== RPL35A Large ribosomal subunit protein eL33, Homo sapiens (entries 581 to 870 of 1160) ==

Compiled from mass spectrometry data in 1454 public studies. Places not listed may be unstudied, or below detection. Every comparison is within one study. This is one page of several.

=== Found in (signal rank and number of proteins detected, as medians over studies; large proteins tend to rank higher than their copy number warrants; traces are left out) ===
RD cells (Homo sapiens with Enterovirus A71) [no. 690 of 2600 (1 study)]
stem cell-derived cardiomyocyte aggregates [no. 850 of 4000 (1 study)]
GAMG cells [no. 1100 of 7000 (2 studies, 510 to 1700)]
breast tumor [no. 770 of 3200 (9 studies, middle half 360 to 900)]
tumor-associated macrophages [no. 930 of 4700 (2 studies, 900 to 960)]
monocytes (Homo sapiens with Zika virus) [no. 730 of 2800 (1 study)]
K029A cells [no. 1100 of 6600 (1 study)]
2-cell embryo [no. 1100 of 6100 (1 study)]
right atrium [no. 1000 of 5200 (2 studies, 750 to 1300)]
middle temporal gyrus [no. 790 of 3200 (1 study)]
H1688 cells [no. 650 of 2200 (1 study)]
podocytes [no. 720 of 2700 (2 studies, 290 to 1200)]
pancreatic duct-like organoids [no. 1000 of 5200 (2 studies, 560 to 1400)]
skin [no. 790 of 3200 (10 studies, middle half 490 to 870)]
jejunal enterocytes [no. 1100 of 6200 (1 study)]
monocytes [no. 760 of 2900 (4 studies, 380 to 2100)]
H4 cells [no. 1000 of 5100 (1 study)]
monocyte-derived mature dendritic cells (Homo sapiens with Human alphaherpesvirus 2) [no. 890 of 3900 (1 study)]
HFFF-TERT fibroblasts (Homo sapiens with human cytomegalovirus) [no. 1100 of 5800 (1 study)]
cerebellum [no. 880 of 3700 (2 studies, 460 to 1300)]
RT-112 cells [no. 730 of 2600 (2 studies, 100 to 1400)]
HEK293T cells (Homo sapiens with Human immunodeficiency virus 2) [no. 410 of 820 (1 study)]
cortical neurons [no. 670 of 2200 (1 study)]
menstrual blood-derived mesenchymal stem cells [no. 520 of 1300 (1 study)]
dentate gyrus [no. 1000 of 4900 (1 study)]
KARPAS-45 cells [no. 840 of 3400 (1 study)]
Huh7 cells (Homo sapiens with Zika virus) [no. 620 of 1800 (1 study)]
iPSC-derived myoblasts [no. 1100 of 5700 (1 study)]
memory T cells [no. 1100 of 5500 (1 study)]
CaOV3 cells [no. 1000 of 5000 (1 study)]
cortex-derived Silk-Ovarioids [no. 350 of 580 (1 study)]
EA.hy926 cells [no. 1300 of 7900 (2 studies, 430 to 2200)]
AsPC-1 cells [no. 1000 of 4600 (2 studies, 860 to 1100)]
hippocampal graft (Homo sapiens with Mus musculus) [no. 1300 of 7600 (1 study)]
cholangiocytes [no. 1300 of 7500 (1 study)]
medulla-derived Silk-Ovarioids [no. 360 of 580 (1 study)]
urinary bladder [no. 830 of 3100 (2 studies, 350 to 1300)]
mature monocyte-derived dendritic cells (Homo sapiens with human herpesvirus 2) [no. 930 of 3800 (1 study)]
SW480 and SW620 cells [no. 910 of 3700 (1 study)]
substantia nigra [no. 1100 of 5000 (2 studies, 790 to 1300)]
glioblastoma stem cells [no. 820 of 2900 (2 studies, 660 to 970)]
air-liquid interface bronchial epithelial cultures (Homo sapiens with Rhinovirus C) [no. 660 of 1900 (1 study)]
lymph node [no. 680 of 2000 (1 study)]
blood [no. 880 of 3400 (1 study)]
HFF-1 cells (Homo sapiens with Monkeypox virus) [no. 840 of 3000 (1 study)]
left ventricle [no. 1000 of 4700 (4 studies, 600 to 2000)]
HEK293T cells (Homo sapiens with Human immunodeficiency virus 1) [no. 460 of 890 (1 study)]
intrahepatic cholangiocarcinoma cell lines [no. 790 of 2700 (1 study)]
retina [no. 980 of 4100 (2 studies, 660 to 1300)]
bronchial epithelial cells (Homo sapiens with Severe acute respiratory syndrome-related coronavirus) [no. 1100 of 5400 (1 study)]
glioblastoma primary cells [no. 870 of 3200 (1 study)]
skin-derived mast cells [no. 990 of 4100 (1 study)]
tear fluid [no. 860 of 3100 (4 studies, 660 to 1100)]
peripheral blood mononuclear cells [no. 1200 of 5900 (5 studies, 300 to 2200)]
liver microtissues [no. 570 of 1300 (1 study)]
C-28/I2 cells [no. 970 of 3800 (1 study)]
sperm [no. 1100 of 5000 (5 studies, 610 to 1600)]
cancer cell lines [no. 1300 of 6900 (2 studies, 730 to 1900)]
PL45 cells [no. 780 of 2500 (1 study)]
bone marrow leukemic blasts [no. 730 of 2200 (1 study)]
prostate tumor xenograft [no. 610 of 1500 (1 study)]
induced regulatory T cells [no. 930 of 3500 (1 study)]
bronchial epithelial cells (Homo sapiens with Severe acute respiratory syndrome coronavirus 2) [no. 1200 of 5400 (1 study)]
HepAD38 cells [no. 1000 of 4400 (1 study)]
Huh7 cells (Homo sapiens with Poliovirus) [no. 670 of 1800 (1 study)]
iPSC-derived neuronal cells [no. 1400 of 7600 (1 study)]
OCI-AML5 cells [no. 1200 of 5900 (1 study)]
cancer-associated fibroblasts [no. 1300 of 6700 (2 studies, 420 to 2200)]
subcutaneous adipose tissue [no. 1100 of 4800 (2 studies, 810 to 1400)]
monocyte-derived mature dendritic cells (Homo sapiens with Human alphaherpesvirus 1) [no. 1000 of 3900 (1 study)]
iPSC-derived neural cells [no. 1500 of 8300 (1 study)]
thrombus [no. 790 of 2300 (1 study)]
urothelial tumoroids [no. 1000 of 3800 (1 study)]
alveoli [no. 620 of 1400 (1 study)]
mature monocyte-derived dendritic cells [no. 1000 of 3800 (1 study)]
LM2 cells [no. 1400 of 7400 (1 study)]
glioma stem cells [no. 1400 of 7000 (3 studies, 420 to 1700)]
urothelial tumor cells [no. 1000 of 3700 (1 study)]
regulatory T cells [no. 930 of 3100 (1 study)]
coronary artery smooth muscle cells [no. 1000 of 3700 (2 studies, 860 to 1200)]
A1847 cells [no. 1100 of 4400 (1 study)]
breast [no. 870 of 2600 (5 studies, 210 to 1300)]
terminal ileum [no. 660 of 1500 (1 study)]
colorectal tumor [no. 1100 of 4000 (5 studies, 250 to 1700)]
nasal mucosa [no. 1100 of 4000 (1 study)]
thymus [no. 950 of 3100 (1 study)]
endothelial cells [no. 890 of 2700 (2 studies, 690 to 1100)]
tubulointerstitium [no. 620 of 1300 (1 study)]
hepatic progenitor cells [no. 1000 of 3400 (1 study)]
conventional CD4+ T cells [no. 950 of 3000 (1 study)]
HCCLM3 cells [no. 1300 of 5800 (1 study)]
skin mast cells [no. 950 of 2900 (1 study)]
meninges [no. 920 of 2800 (2 studies, 340 to 1500)]
colon organoids [no. 1000 of 3300 (3 studies, 170 to 1100)]
neural stem cell spheroids [no. 910 of 2600 (1 study)]
iPSC-derived retinal pigment epithelium [no. 1500 of 7600 (1 study)]
MCF7-TR cells [no. 630 of 1300 (1 study)]
foreskin fibroblasts [no. 970 of 3000 (3 studies, 580 to 1200)]
reticulocytes [no. 610 of 1200 (1 study)]
MEG-01 cells [no. 1500 of 7300 (2 studies, 540 to 2500)]
left atrium [no. 1300 of 5300 (1 study)]
soleus muscle [no. 1100 of 3600 (1 study)]
ReN-derived astrocytes [no. 870 of 2300 (1 study)]
kidney organoids [no. 1100 of 3800 (2 studies, 700 to 1500)]
circulating osteoprogenitor cells [no. 970 of 2900 (1 study)]
synovial fibroblasts [no. 1200 of 4100 (2 studies, 1100 to 1300)]
DKFZ-BT40 cells [no. 1400 of 5600 (1 study)]
WPMY-1 cells [no. 1000 of 3100 (1 study)]
MDA-MB-436 cells [no. 740 of 1600 (1 study)]
HPAC cells [no. 910 of 2400 (3 studies, 490 to 2000)]
colon cancer cells [no. 1400 of 6100 (1 study)]
skeletal muscle fibers [no. 800 of 1800 (5 studies, 420 to 1300)]
embryoid bodies [no. 1600 of 7200 (1 study)]
BxPC-3 cells [no. 1100 of 3300 (3 studies, 800 to 1200)]
COR-L24 cells [no. 1700 of 8500 (1 study)]
ileum [no. 1100 of 3500 (1 study)]
jejunal mucosa [no. 1500 of 6400 (1 study)]
MO3.13 cells [no. 850 of 2000 (3 studies, 690 to 2000)]
coronary artery endothelial cells [no. 1200 of 3900 (4 studies, 130 to 2700)]
cerebral cortex [no. 1400 of 5500 (5 studies, 800 to 1700)]
heart left ventricle [no. 1600 of 6800 (2 studies, 1100 to 2100)]
OCI-Ly1 cells [no. 1700 of 7900 (1 study)]
trophoblast stem cells [no. 1400 of 5200 (2 studies, 130 to 2700)]
medulloblastoma [no. 1700 of 7700 (2 studies, 230 to 3200)]
umbilical cord blood [no. 910 of 2200 (1 study)]
SK-BR-3 cells [no. 1500 of 5600 (3 studies, 460 to 1800)]
sonicate fluid [no. 1000 of 2700 (1 study)]
A375R cells [no. 1500 of 5600 (1 study)]
MDA-MB-231-LM2 cells [no. 1500 of 5600 (1 study)]
craniopharyngioma [no. 1200 of 3600 (1 study)]
endometrium [no. 1300 of 4000 (1 study)]
MEL202 R625G-DEG cells [no. 1800 of 7900 (1 study)]
iPS cells [no. 1200 of 3800 (4 studies, 340 to 1400)]
NCH82 cells [no. 1000 of 2600 (1 study)]
BT12 cells [no. 980 of 2400 (1 study)]
temporal cortex [no. 1400 of 4800 (2 studies, 1200 to 1600)]
dental pulp stem cells [no. 1300 of 4400 (1 study)]
NCI-H1568 cells [no. 1700 of 7200 (1 study)]
macrophages [no. 1200 of 3600 (2 studies, 870 to 1600)]
ABC-1 cells [no. 1200 of 3300 (1 study)]
kidney cortex [no. 1200 of 3100 (3 studies, 380 to 1200)]
tumor interstitial fluid [no. 1000 of 2200 (1 study)]
neutrophils [no. 1200 of 3100 (4 studies, 1000 to 2000)]
PANC-1 and stellate cell co-culture [no. 1000 of 2200 (1 study)]
cortical plate [no. 1100 of 2600 (1 study)]
HGEK-16 gingival keratinocytes [no. 1200 of 3100 (1 study)]
kidney [no. 1200 of 3100 (6 studies, 320 to 2900)]
NCI-H929 cells [no. 2000 of 8500 (1 study)]
ventricular zone [no. 1100 of 2600 (1 study)]
hTERT-BJ-5ta fibroblasts [no. 1000 of 2300 (1 study)]
MRC-5 cells (Homo sapiens with Simian adenovirus Y25 with Severe acute respiratory syndrome coronavirus 2) [no. 1700 of 5900 (1 study)]
HGEK-16 gingival keratinocytes (Homo sapiens with Aggregatibacter actinomycetemcomitans) [no. 1300 of 3300 (1 study)]
ERα-CALUX cells [no. 1500 of 4700 (1 study)]
placenta [no. 890 of 1600 (1 study)]
HGEK-16 gingival keratinocytes (Homo sapiens with Aggregatibacter aphrophilus with Aggregatibacter actinomycetemcomitans) [no. 1300 of 3300 (1 study)]
peripheral blood leukocytes [no. 1400 of 4100 (1 study)]
HGEK-16 gingival keratinocytes (Homo sapiens with Aggregatibacter aphrophilus) [no. 1300 of 3300 (1 study)]
upper respiratory tract swabs (Homo sapiens with Severe acute respiratory syndrome coronavirus 2) [no. 800 of 1200 (1 study)]
UPMD2 cells [no. 1300 of 3200 (1 study)]
cervical squamous cell carcinoma cells [no. 1800 of 6300 (1 study)]
pancreatic tumor epithelium [no. 1300 of 3200 (1 study)]
brown adipocytes [no. 1300 of 3100 (1 study)]
BeWo b30 cells [no. 1500 of 4000 (1 study)]
meningioma [no. 1100 of 2100 (1 study)]
bone marrow stromal stem cells [no. 1400 of 3700 (1 study)]
iPSC-derived cortical neurons [no. 1800 of 5500 (2 studies, 770 to 2800)]
skeletal muscle [no. 1200 of 2600 (10 studies, middle half 1000 to 1400)]
adipose tissue mast cells [no. 1300 of 3000 (1 study)]
SW1990 cells [no. 2000 of 7000 (1 study)]
prefrontal cortex [no. 1700 of 5000 (2 studies, 960 to 2500)]
high-grade glioma [no. 1400 of 3500 (2 studies, 960 to 1900)]
LM3 cells [no. 1800 of 5300 (1 study)]
Tig120 fibroblasts [no. 1400 of 3500 (1 study)]
glomeruli [no. 1100 of 1900 (3 studies, 220 to 1200)]
1411H cells [no. 1100 of 2100 (1 study)]
BT40 cells [no. 1700 of 4600 (1 study)]
lentoid bodies [no. 2400 of 8700 (1 study)]
uterine fluid [no. 1200 of 2400 (1 study)]
hippocampus [no. 1700 of 4700 (2 studies, 800 to 2700)]
C-33 A cells [no. 940 of 1400 (1 study)]
DKFZ-BT66 cells [no. 1900 of 5700 (1 study)]
kidney tubulointerstitium [no. 2100 of 6800 (1 study)]
testis [no. 1600 of 3900 (2 studies, 1100 to 2000)]
bile [no. 1200 of 2000 (2 studies, 850 to 1500)]
TEX cells [no. 2100 of 6800 (1 study)]
colon mucosa [no. 1600 of 3700 (4 studies, 620 to 2000)]
muscle-tendon tissue [no. 1400 of 3000 (1 study)]
intestinal epithelial cell monolayers [no. 1900 of 5500 (1 study)]
retinal pigment epithelium [no. 2200 of 7100 (1 study)]
white matter [no. 1600 of 3600 (3 studies, 1100 to 1800)]
451Lu cells [no. 1700 of 4000 (1 study)]
cortical organoids [no. 1900 of 4900 (3 studies, 1400 to 2000)]
colon submucosa/wall [no. 1500 of 3000 (1 study)]
skeletal muscle myotubes [no. 1600 of 3400 (2 studies, 920 to 2300)]
VM-Cub-1 cells [no. 1400 of 2400 (1 study)]
prostate [no. 1400 of 2500 (3 studies, 210 to 1500)]
olfactory neuroepithelial cells [no. 1600 of 2900 (1 study)]
PeTa cells [no. 1800 of 3700 (1 study)]
WaGa cells (Homo sapiens with Merkel cell polyomavirus) [no. 1900 of 4200 (1 study)]
oocytes [no. 1300 of 1900 (1 study)]
blood neutrophils [no. 1900 of 4000 (7 studies, 740 to 2300)]
anus [no. 1500 of 2600 (1 study)]
cultured breast cell line [no. 2500 of 6900 (1 study)]
visceral adipose tissue [no. 1500 of 2500 (1 study)]
myospheres [no. 1500 of 2500 (1 study)]
naive pluripotent stem cells [no. 2000 of 4300 (1 study)]
SW1710 cells [no. 1500 of 2500 (1 study)]
RC-K8 cells [no. 2800 of 7800 (1 study)]
D283 Med cells [no. 3000 of 9600 (1 study)]
acute myeloid leukemia cells [no. 2100 of 4300 (1 study)]
internal thoracic artery endothelial cells [no. 1800 of 3000 (1 study)]
92-1 cells [no. 1800 of 2900 (1 study)]
lymphoblastoid cells [no. 2000 of 3600 (2 studies, 1000 to 2900)]
MKN cells [no. 1600 of 2200 (1 study)]
brain [no. 2400 of 5100 (3 studies, 1200 to 2800)]
alveolar type 2 epithelial cells [no. 1700 of 2600 (1 study)]
mature monocyte-derived dendritic cells (Homo sapiens with human herpesvirus 1) [no. 2200 of 3800 (1 study)]
dorsolateral prefrontal cortex [no. 1900 of 2800 (1 study)]
JJN-3 cells [no. 3300 of 8400 (1 study)]
hepatocyte-like cells [no. 2200 of 3300 (1 study)]
pluripotent stem cell-derived neurons [no. 2500 of 4100 (1 study)]
HEK293T cells (Homo sapiens with Severe acute respiratory syndrome coronavirus 2) [no. 3100 of 5200 (1 study)]
right atrial appendage [no. 2600 of 3900 (1 study)]
temporal lobe [no. 2600 of 3800 (1 study)]

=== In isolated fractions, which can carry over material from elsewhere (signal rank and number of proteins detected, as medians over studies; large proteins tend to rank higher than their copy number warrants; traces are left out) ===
HEK293T cells, microsomes [no. 42 of 6400 (1 study)]
HEK293 cells, polysome fractions 11-20 [no. 30 of 2300 (1 study)]
melanoma cells, 80S monosomes [no. 17 of 250 (1 study)]
HEK293F cells, sucrose cushion pellet [no. 51 of 2000 (1 study)]
AGS cells, extracellular vesicles [no. 43 of 1400 (1 study)]
melanoma cells, 60S ribosomal subunits [no. 17 of 200 (1 study)]
Expi293F cells, ribosomes [no. 25 of 410 (1 study)]
HEK293 cells, polysome fractions 9-10 [no. 70 of 2900 (1 study)]
IMR-90 cells, insoluble fraction [no. 120 of 7300 (1 study)]
NGP cells, plasma membrane [no. 100 of 5500 (1 study)]
brain microvascular endothelial cells, extracellular vesicles [no. 58 of 1500 (1 study)]
AGS cells, extracellular vesicles (Homo sapiens with Helicobacter pylori) [no. 66 of 1600 (1 study)]
coronary artery endothelial cells, nucleus [no. 57 of 1200 (1 study)]
H1299 cells, nuclear inclusions [no. 97 of 3300 (1 study)]
AC16 cells, extracellular vesicles [no. 76 of 2000 (1 study)]
mammary epithelial cells, ribosomes [no. 51 of 880 (1 study)]
melanoma cells, 40S ribosomal subunits [no. 38 of 460 (1 study)]
Huh7 cells, polysomes (Homo sapiens with Poliovirus) [no. 57 of 990 (1 study)]
K562 cells, mitochondria insoluble fraction [no. 100 of 2700 (1 study)]
KOPN-8 cells, cell surface [no. 90 of 2100 (1 study)]
K562 cells, mitochondria soluble fraction [no. 93 of 2200 (1 study)]
Huh7 cells, polysomes [no. 63 of 990 (1 study)]
HEK293 cells, Sarkosyl-soluble fraction [no. 120 of 3300 (1 study)]
HEK293F cells, microsomes [no. 130 of 3500 (1 study)]
BEL-1 cells, cell surface [no. 110 of 2300 (1 study)]
foreskin fibroblasts, cytoplasm [no. 190 of 5900 (1 study)]
engineered vascular tissue, ECM-enriched extract (guanidine) [no. 230 of 7800 (1 study)]
Huh7 cells, polysomes (Homo sapiens with Zika virus) [no. 80 of 960 (1 study)]
Huh7 cells, polysomes (Homo sapiens with Dengue virus) [no. 77 of 880 (1 study)]
HEK293F cells, cytosol [no. 140 of 2900 (1 study)]
SUM159PT cells, lipid droplets [no. 69 of 620 (1 study)]
BLaER1 cells, chromatin [no. 200 of 4800 (1 study)]
KE-37 cells, centrosomes [no. 160 of 3000 (1 study)]
SK-OV-3 cells, extracellular vesicles [no. 100 of 1200 (1 study)]
RL95-2 cells, extracellular vesicles [no. 120 of 1400 (1 study)]
endometrial tumor, extracellular vesicles [no. 95 of 900 (1 study)]
MCF7 cells, cytosol [no. 90 of 810 (1 study)]
virions (Zaire ebolavirus with Homo sapiens) [no. 180 of 3300 (1 study)]
L363 cells, cell surface [no. 180 of 3000 (1 study)]
HL-60 cells, nucleus [no. 140 of 1900 (1 study)]
fibroblasts, organelles [no. 270 of 6700 (1 study)]
HEK293F cells, cytoplasm [no. 260 of 5700 (1 study)]
HT-1197 cells, amyloid fraction [no. 130 of 1500 (1 study)]
AMO-1 cells, cell surface [no. 180 of 2600 (3 studies, 160 to 280)]
fibroblasts, organelles (Homo sapiens with Murine respirovirus) [no. 290 of 6700 (1 study)]
ARPE-19 cells, late endosomes [no. 170 of 2400 (1 study)]
apoptotic bodies, extracellular vesicles [no. 170 of 2200 (1 study)]
MDA-MB-231 cells, cytosol [no. 230 of 4200 (1 study)]
C91/PL cells, virions (Homo sapiens with Human T-lymphotropic virus 1) [no. 170 of 2100 (1 study)]
liver, microsomes [no. 230 of 3800 (1 study)]
SH-SY5Y cells, plasma membrane [no. 250 of 4600 (1 study)]
foreskin fibroblasts, nucleus [no. 250 of 4500 (1 study)]
lung, insoluble fraction [no. 140 of 1400 (1 study)]
MM.1S cells, cell surface [no. 210 of 2900 (1 study)]
breast fibroblasts, extracellular vesicles [no. 130 of 1100 (1 study)]
vascular smooth muscle cells, extracellular vesicles [no. 240 of 3900 (1 study)]
BEAS-2B cells, cytoplasm [no. 240 of 3800 (1 study)]
glioblastoma cells, mitochondria-associated membranes [no. 360 of 7500 (1 study)]
SW1353 cells, ribosomes [no. 79 of 360 (1 study)]
A549 cells, early endosomes (Homo sapiens with Influenza A virus) [no. 360 of 7400 (1 study)]
MDS-L cells, nucleus [no. 210 of 2400 (1 study)]
BV-173 cells, cell surface [no. 220 of 2500 (1 study)]
MDA-MB-231 cells, nucleus [no. 300 of 4600 (1 study)]
16HBE14o- cells, extracellular vesicles [no. 130 of 830 (1 study)]
PNT2 cells, membranes [no. 250 of 3000 (1 study)]
16HBE14o- cells, microvesicles [no. 280 of 3800 (1 study)]